Title: PMK-1 proximity partners in body wall muscle of Caenorhabditis elegans

PMK-1, the p38 MAP kinase of C. elegans, is phosphorylated and activated by the MAPK kinase SEK-1. Here a biotin ligase fused to PMK-1 was expressed in body wall muscle from the myo-3 promoter and labelled nearby proteins from the first larval stage to young adulthood. Streptavidin pull-downs were compared with those from muscle expressing the ligase fused to GFP.

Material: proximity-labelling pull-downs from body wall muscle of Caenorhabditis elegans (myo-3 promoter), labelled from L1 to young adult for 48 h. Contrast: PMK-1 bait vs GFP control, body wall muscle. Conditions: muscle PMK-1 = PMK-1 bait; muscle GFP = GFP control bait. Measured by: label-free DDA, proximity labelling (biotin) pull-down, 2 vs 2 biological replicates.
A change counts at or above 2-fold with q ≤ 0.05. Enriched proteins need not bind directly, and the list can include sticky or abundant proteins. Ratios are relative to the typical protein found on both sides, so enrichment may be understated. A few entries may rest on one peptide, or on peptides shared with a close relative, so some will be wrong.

Of 1449 proteins tested, 29 were enriched.

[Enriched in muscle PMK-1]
* pmk-1, Mitogen-activated protein kinase pmk-1 [Q17446]: 330-fold
* CELE_ZK484.3, Histone H1 [O44895]: 70-fold
* sek-1, Dual specificity mitogen-activated protein kinase kinase sek-1 [G5EDF7]: 25-fold
* mak-2, MAP kinase-activated protein kinase mak-2 [Q965G5]: 12-fold
* rskn-2, Ribosomal protein S6 kinase [A0A2K5ATM0]: 8.8-fold
* CELE_Y67D8A.2, Phosphorylase b kinase regulatory subunit [H2L0I6]: 8.4-fold
* atg-2, Autophagy-related protein 2 [Q21480]: 8.3-fold
* cank-26, C-terminal of ANKyrin repeat domain-containing protein twenty six [O16626]: 7.6-fold
* rnp-6, Poly(U)-binding-splicing factor rnp-6 [Q9N3S4]: 6.5-fold
* CELE_M4.1, FHA domain-containing protein [U4PR75]: 6.3-fold
* CELE_Y50D7A.3, Phosphorylase kinase [Q9N3L4]: 5.9-fold
* ppk-2, PIPK domain-containing protein [Q9BL73]: 5.1-fold
* fgt-1, Facilitated glucose transporter protein 1 [O44827]: 4.3-fold
* mtm-1, Phosphatidylinositol-3,5-bisphosphate 3-phosphatase mtm-1 [Q9N589]: 4-fold
* hlh-1, Myoblast determination protein 1 homolog [P22980]: 3.8-fold
* npp-10, Nuclear pore complex protein Nup98-Nup96 [G5EEH9]: 3.5-fold
* best-23, Bestrophin homolog [A5JYR2]: 3.5-fold
* rbd-1, RBD (RNA binding domain) protein [Q9XU67]: 3.2-fold
* sftb-1, SF3b1 domain-containing protein [G5EEQ8]: 3.1-fold
* CELE_T01G1.2, Transmembrane protein [O45723]: 2.9-fold
* cash-1, WD_REPEATS_REGION domain-containing protein [G5EE12]: 2.8-fold
* atgp-2, Aamy domain-containing protein [O45298]: 2.8-fold
* cyn-4, Peptidyl-prolyl cis-trans isomerase 4 [P52012]: 2.7-fold
* C14B9.8, Probable phosphorylase b kinase regulatory subunit alpha [P34335]: 2.5-fold
* CELE_Y66D12A.9, Proteasome activator complex subunit 3 [Q95PZ7]: 2.4-fold
* npp-1, Nup54 domain-containing protein [Q9U3C1]: 2.2-fold
* F07F6.4, Uncharacterized protein F07F6.4 [Q09531]: 2.2-fold
* znf-598, RING-type E3 ubiquitin transferase [A0A5K1ICF1]: 2.1-fold
* npp-4, Nuclear Pore complex Protein [Q9XWK3]: 2.1-fold

Beyond the bait and a histone H1, the strongest partner is its activating kinase SEK-1, followed by the downstream kinases MAK-2 and RSKN-2. The muscle transcription factor HLH-1 (a MyoD homolog) and several nuclear pore proteins also appear, consistent with the kinase reaching muscle nuclei.